## Saccharomyces cerevisiae PHD1 – Putative transcription factor PHD1

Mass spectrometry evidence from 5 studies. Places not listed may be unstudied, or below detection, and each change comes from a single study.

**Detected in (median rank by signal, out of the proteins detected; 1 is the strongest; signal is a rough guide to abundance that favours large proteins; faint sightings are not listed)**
* cultured cells [rank 2600 of 3900 (1 study)]

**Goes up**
* Saccharomyces cerevisiae chemostat cultures at dilution rate 0.2 per hour; nitrogen limitation (C/N 30) vs carbon limitation: 2.9x (n=2)
* Saccharomyces cerevisiae chemostat cultures at dilution rate 0.2 per hour; nitrogen limitation (C/N 50) vs carbon limitation: 2.8x (n=2)
* Saccharomyces cerevisiae chemostat cultures at dilution rate 0.2 per hour; nitrogen limitation (C/N 115) vs carbon limitation: 3.2x (n=2)

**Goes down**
* W303 Saccharomyces cerevisiae cells synchronized in G1 with alpha factor and released; nocodazole mitotic arrest (90 min) vs early S-phase (30 min) after release from G1: 2.3x (n=3)
* Saccharomyces cerevisiae BY4741 cells; 2 h glycerol at 37°C vs glucose, wild type: 2.2x (n=4)

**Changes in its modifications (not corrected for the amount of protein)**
* S165 phosphorylation (P36093): Saccharomyces cerevisiae wild-type cells grown in synthetic dextrose complete medium; nitrogen starvation vs exponential growth, wild type: 2.4x lower (n=6)
* S305 phosphorylation (P36093): W303 Saccharomyces cerevisiae cells synchronized in G1 with alpha factor and released; nocodazole mitotic arrest (90 min) vs early S-phase (30 min) after release from G1: 2.8x lower (n=3)
* S305 phosphorylation (P36093): Saccharomyces cerevisiae wild-type cells grown in synthetic dextrose complete medium; nitrogen starvation vs exponential growth, wild type: 2x lower (n=6)
* S66 phosphorylation (P36093): Saccharomyces cerevisiae cells grown in synthetic dextrose complete medium; rapamycin for 1 h vs untreated, in npr1 deletion cells: 1.6x lower (n=3)
* S66 phosphorylation (P36093): Saccharomyces cerevisiae wild-type cells grown in synthetic dextrose complete medium; nitrogen starvation vs exponential growth, wild type: 3.1x lower (n=6)
* T23 phosphorylation (P36093): Saccharomyces cerevisiae wild-type cells grown in synthetic dextrose complete medium; nitrogen starvation vs exponential growth, wild type: 3.7x lower (n=6)